Dnttip2 (Deoxynucleotidyltransferase terminal-interacting protein 2) in Cricetulus griseus [G3IG95]

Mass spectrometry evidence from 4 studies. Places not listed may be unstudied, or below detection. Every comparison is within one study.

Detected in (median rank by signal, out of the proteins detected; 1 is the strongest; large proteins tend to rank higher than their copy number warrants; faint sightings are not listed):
CHO-K1GS cells [no. 1100 of 4700 (1 study)]
CHO-K1 cells [no. 1600 of 4400 (3 studies, 1000 to 1700)]

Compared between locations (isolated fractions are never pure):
small extracellular vesicles vs soluble host cell protein, late death phase — Cricetulus griseus CHO-K1 cells — quantified only in HCP late death (n=2)